# Acidic leucine-rich nuclear phosphoprotein 32 family member E (Anp32e), Mus musculus (entries 1 to 199 of 398)

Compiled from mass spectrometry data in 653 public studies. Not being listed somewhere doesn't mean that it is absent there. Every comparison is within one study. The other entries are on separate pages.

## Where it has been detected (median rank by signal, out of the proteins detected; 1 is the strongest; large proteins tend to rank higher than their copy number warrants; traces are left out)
- neural retina: no. 74 of 6200 (2 studies, 67 to 82)
- rod photoreceptors: no. 38 of 1100 (1 study)
- γδT17 cells: no. 140 of 6100 (1 study)
- retina: no. 130 of 3000 (16 studies, middle half 110 to 290)
- cone photoreceptors: no. 87 of 1100 (1 study)
- thymus: no. 240 of 7800 (3 studies, 150 to 310)
- Hoxb8 progenitor cells: no. 190 of 4800 (1 study)
- hematopoietic progenitor cells: no. 230 of 6600 (1 study)
- activated T cells: no. 140 of 2300 (1 study)
- bone marrow pro/pre-B cells: no. 210 of 4200 (1 study)
- inhibitory forebrain neurons: no. 230 of 3800 (1 study)
- bone marrow stromal cells: no. 110 of 800 (1 study)
- lung adenocarcinoma cells: no. 290 of 5500 (1 study)
- spinal cord macrophages: no. 380 of 8400 (1 study)
- neuroblastoma tumor: no. 410 of 8200 (2 studies, 350 to 480)
- LSK hematopoietic stem and progenitor cells: no. 190 of 1500 (1 study)
- neocortex: no. 340 of 5100 (1 study)
- embryonic cerebral cortex: no. 380 of 6200 (2 studies, 270 to 490)
- BV-2 cells: no. 380 of 6000 (5 studies, 260 to 1300)
- Hoxb8-derived neutrophils: no. 300 of 3900 (1 study)
- lung tumor-derived cells: no. 210 of 1800 (1 study)
- RAW264.7 cells (Mus musculus with Streptococcus suis): no. 270 of 2800 (1 study)
- preMegE bone marrow progenitors: no. 340 of 4200 (1 study)
- GT1-7 cells: no. 330 of 3700 (1 study)
- marginal zone B cells: no. 390 of 4900 (1 study)
- splenic marginal zone B cells: no. 390 of 4900 (1 study)
- renal proximal tubule cells: no. 250 of 2000 (1 study)
- pre-B cells: no. 310 of 3000 (2 studies, 88 to 540)
- pancreatic cancer cells: no. 480 of 7100 (1 study)
- preCFU-E bone marrow progenitors: no. 390 of 4400 (1 study)
- BMA3.1A7 cells: no. 450 of 5500 (1 study)
- splenic red pulp macrophages: no. 490 of 6400 (1 study)
- MutuDC cells: no. 490 of 6400 (1 study)
- peripheral nerve: no. 340 of 2900 (1 study)
- head: no. 480 of 5800 (1 study)
- pluripotent stem cells: no. 550 of 7000 (1 study)
- neural stem cells: no. 410 of 3600 (4 studies, 200 to 610)
- RAW264.7 cells: no. 430 of 3800 (6 studies, 85 to 1700)
- AML cells: no. 530 of 5600 (1 study)
- CGR8 cells: no. 560 of 6000 (1 study)
- cortical GFP-negative cells: no. 460 of 3900 (2 studies, 440 to 470)
- T-cell blasts: no. 470 of 4100 (1 study)
- J774A.1 cells: no. 570 of 5900 (1 study)
- C2C12 myoblasts: no. 310 of 1700 (1 study)
- microglia: no. 590 of 6000 (9 studies, middle half 450 to 670)
- spleen: no. 590 of 6100 (13 studies, middle half 480 to 710)
- mIMCD-3 cells: no. 560 of 5100 (2 studies, 460 to 650)
- spleen T cells: no. 470 of 3300 (1 study)
- spleen B cells: no. 630 of 5900 (2 studies, 630 to 640)
- CD8+ T cells: no. 670 of 6500 (15 studies, middle half 540 to 970)
- bone marrow: no. 430 of 2600 (5 studies, 400 to 1400)
- somites: no. 720 of 7500 (1 study)
- anterior presomitic mesoderm: no. 750 of 7500 (1 study)
- intestine: no. 760 of 7600 (3 studies, 750 to 1300)
- blood progenitor cells: no. 800 of 8300 (1 study)
- cancer-associated fibroblasts: no. 660 of 5500 (1 study)
- muscle stem cells: no. 680 of 5900 (2 studies, 380 to 980)
- embryo head: no. 780 of 7400 (1 study)
- NCU10K cells: no. 550 of 3600 (1 study)
- gastruloids: no. 660 of 5000 (1 study)
- natural killer cells: no. 630 of 4600 (2 studies, 360 to 900)
- forearm bone: no. 740 of 6400 (1 study)
- cortical cultures (Mus musculus with Human alphaherpesvirus 1): no. 600 of 4100 (1 study)
- cytotoxic T cells: no. 770 of 6600 (5 studies, 680 to 800)
- activated B cells: no. 850 of 7800 (2 studies, 830 to 870)
- small cell lung cancer cells: no. 730 of 5700 (1 study)
- T cells: no. 690 of 5100 (4 studies, 380 to 1600)
- iKras PDAC cells: no. 700 of 5100 (1 study)
- mast cells: no. 800 of 6600 (1 study)
- embryonic stem cells: no. 700 of 4900 (26 studies, middle half 570 to 1000)
- peritoneal macrophages: no. 820 of 6800 (1 study)
- immortalized macrophages: no. 720 of 4900 (1 study)
- cortical astrocytes: no. 350 of 1200 (1 study)
- cortical thymic epithelial cells: no. 560 of 2900 (1 study)
- pancreatic epithelial cells: no. 780 of 5400 (1 study)
- posterior presomitic mesoderm: no. 910 of 7400 (1 study)
- MIN6 cells: no. 800 of 5600 (2 studies, 260 to 1300)
- leukemia stem cells: no. 840 of 6100 (2 studies, 720 to 960)
- CD4+ T cells: no. 850 of 6100 (9 studies, middle half 620 to 2400)
- Hoxb8-derived macrophages: no. 780 of 5100 (2 studies, 720 to 840)
- hepatoma cells: no. 1000 of 8600 (1 study)
- small intestine: no. 870 of 6000 (2 studies, 460 to 1300)
- B cells: no. 880 of 6000 (3 studies, 430 to 940)
- Hepa 1-6 cells: no. 890 of 6100 (2 studies, 290 to 1500)
- B16-F10 cells: no. 1000 of 7400 (1 study)
- pelvis: no. 910 of 6100 (1 study)
- cardiac outflow tract: no. 920 of 6200 (1 study)
- IMG microglial cells: no. 1000 of 7700 (2 studies, 500 to 1600)
- cortical cultures: no. 610 of 2700 (2 studies, 460 to 760)
- pancreatic islets: no. 920 of 5900 (5 studies, 480 to 1700)
- fetal liver HSPCs: no. 730 of 3800 (1 study)
- femur: no. 950 of 6200 (1 study)
- splenic CD4+ T cells: no. 500 of 1700 (1 study)
- neural progenitor cells: no. 590 of 2400 (3 studies, 410 to 1200)
- embryo: no. 940 of 5700 (1 study)
- NIH-3T3 cells: no. 830 of 4300 (9 studies, middle half 640 to 1400)
- Pfa1 cells: no. 810 of 4100 (1 study)
- tail tendon: no. 620 of 2300 (1 study)
- KPK cells: no. 780 of 3700 (1 study)
- paw skin: no. 1100 of 6900 (2 studies, 810 to 1400)
- spinal cord neural stem cells: no. 980 of 5400 (1 study)
- intestinal dendritic cells: no. 320 of 580 (1 study)
- bone marrow inflammatory monocytes: no. 1100 of 6700 (1 study)
- astrocytes: no. 1100 of 6800 (2 studies, 680 to 1600)
- cortical neurons: no. 970 of 5200 (8 studies, middle half 910 to 1300)
- cultured microglia: no. 1200 of 7000 (1 study)
- MPC3 cells: no. 700 of 2500 (1 study)
- large intestine: no. 1200 of 7300 (1 study)
- Ba/F3 cells: no. 980 of 4900 (3 studies, 330 to 2200)
- lineage-negative bone marrow cells: no. 880 of 4000 (1 study)
- naive CD8+ T cells: no. 980 of 4700 (2 studies, 420 to 1500)
- olfactory bulb: no. 870 of 3600 (3 studies, 580 to 2200)
- Pfa1 embryonic fibroblasts: no. 660 of 1900 (1 study)
- forepaw: no. 890 of 3500 (1 study)
- Neuro-2a cells: no. 1100 of 5200 (4 studies, 550 to 1300)
- Renca cells: no. 460 of 920 (1 study)
- lymph node T cells: no. 1300 of 7000 (1 study)
- ML-1 cells: no. 1300 of 7000 (1 study)
- naive CD4+ T cells: no. 910 of 3500 (4 studies, 610 to 2300)
- AML12 cells: no. 990 of 4100 (3 studies, 790 to 1500)
- thoracic aorta: no. 1400 of 7900 (1 study)
- cerebellum: no. 1200 of 5500 (9 studies, middle half 870 to 1300)
- brain interstitial fluid: no. 350 of 510 (1 study)
- ovary: no. 1300 of 6900 (2 studies, 480 to 2100)
- lens: no. 880 of 3100 (2 studies, 850 to 910)
- lung: no. 1200 of 5700 (18 studies, middle half 850 to 1800)
- dentate gyrus granule cell layer: no. 980 of 3700 (1 study)
- calvaria: no. 1100 of 4600 (1 study)
- macrophages: no. 1200 of 5500 (2 studies, 600 to 1800)
- LM3 cells: no. 1200 of 5800 (1 study)
- primary myoblasts: no. 1200 of 5000 (2 studies, 630 to 1700)
- TtT/GF cells: no. 720 of 2000 (1 study)
- back skin: no. 990 of 3600 (1 study)
- muscle satellite cells: no. 860 of 2700 (1 study)
- lung fibroblasts: no. 1400 of 7100 (1 study)
- blastocyst: no. 1100 of 4200 (3 studies, 830 to 2300)
- tibialis anterior muscle: no. 920 of 3000 (1 study)
- cochlea: no. 650 of 1500 (1 study)
- induced regulatory T cells: no. 1000 of 3800 (1 study)
- forebrain: no. 1500 of 7600 (1 study)
- intestinal organoids: no. 1200 of 4600 (3 studies, 580 to 1300)
- activated splenocytes: no. 1200 of 5000 (1 study)
- glomerulus: no. 1300 of 5100 (4 studies, 780 to 2700)
- spermatocytes: no. 1500 of 7000 (1 study)
- hematopoietic stem cells: no. 700 of 1500 (3 studies, 200 to 820)
- jejunum: no. 1300 of 5400 (3 studies, 1100 to 1300)
- CT26 cells: no. 830 of 2100 (1 study)
- kidney medullary cells: no. 1200 of 4200 (1 study)
- bEnd.3 cells: no. 1300 of 5300 (2 studies, 1000 to 1600)
- brain endothelial cells: no. 1300 of 4900 (4 studies, 860 to 1700)
- midbrain: no. 1300 of 5100 (1 study)
- gonadal white adipocytes: no. 1600 of 7600 (1 study)
- Th17 cells: no. 1300 of 4600 (2 studies, 540 to 2000)
- RIL-175 cells: no. 810 of 1900 (1 study)
- CLU177 cells: no. 1200 of 4100 (1 study)
- cortical neurons (Mus musculus with West Nile virus): no. 1300 of 4800 (1 study)
- Th2 cells: no. 1600 of 7200 (2 studies, 1300 to 1900)
- retinal progenitor cells: no. 1300 of 4700 (1 study)
- granulosa cells: no. 1100 of 3200 (1 study)
- hippocampal CA pyramidal cell layer: no. 1200 of 3800 (1 study)
- mammary tumor cells: no. 1000 of 2800 (2 studies, 540 to 1500)
- soleus muscle: no. 1300 of 4800 (5 studies, 480 to 2300)
- bone marrow-derived dendritic cells: no. 1000 of 2900 (2 studies, 520 to 1500)
- 3T3-L1 adipocytes: no. 1000 of 3000 (1 study)
- spinal cord stem cell cultures: no. 1400 of 4900 (1 study)
- forebrain excitatory neurons: no. 1400 of 4700 (1 study)
- spermatogonia: no. 1500 of 5900 (2 studies, 750 to 2300)
- sublingual gland: no. 1200 of 3900 (1 study)
- morula: no. 1200 of 3300 (3 studies, 1000 to 3100)
- tenocytes: no. 1600 of 6200 (1 study)
- embryonic fibroblasts: no. 1400 of 5000 (25 studies, middle half 970 to 1800)
- colon: no. 1200 of 3700 (10 studies, middle half 970 to 1500)
- glomeruli: no. 2100 of 9700 (1 study)
- gonadal adipose tissue: no. 1700 of 6400 (1 study)
- monocytic MDSCs: no. 900 of 1900 (1 study)
- lung endothelial cells: no. 630 of 900 (1 study)
- stomach: no. 1900 of 7700 (3 studies, 1500 to 2700)
- epididymal white adipose tissue: no. 1700 of 6200 (3 studies, 800 to 2300)
- synovial fluid: no. 950 of 2000 (1 study)
- immortalized bone marrow-derived macrophages: no. 1400 of 4400 (5 studies, 320 to 2300)
- skin: no. 1100 of 2600 (4 studies, 750 to 1500)
- preosteoclasts: no. 1600 of 5600 (1 study)
- calvarial osteoblasts: no. 1600 of 4800 (1 study)
- dorsal root ganglion: no. 2000 of 7900 (3 studies, 2000 to 2700)
- cerebral cortex: no. 1800 of 6300 (11 studies, middle half 1500 to 2200)
- skeletal muscle: no. 1400 of 3700 (10 studies, middle half 1100 to 1600)
- bone marrow monocytes: no. 1500 of 4100 (1 study)
- blood plasma: no. 1100 of 2400 (1 study)
- hippocampal neurons: no. 2000 of 7300 (2 studies, 1300 to 2600)
- prostate: no. 1300 of 3100 (2 studies, 1200 to 1300)
- osteoclasts: no. 1300 of 3400 (1 study)
- blood myeloid cells: no. 1800 of 6000 (1 study)
- testis: no. 1700 of 5200 (7 studies, 420 to 2300)
- sciatic nerve: no. 1700 of 5500 (6 studies, 490 to 2500)
- bone marrow-derived macrophages: no. 1600 of 4300 (12 studies, middle half 1300 to 1800)
- cardiac endothelial cells: no. 1100 of 2100 (1 study)
- Y1 cells: no. 1400 of 3400 (1 study)
- mesangial cells: no. 1400 of 3500 (1 study)
- B16 cells: no. 1800 of 5600 (1 study)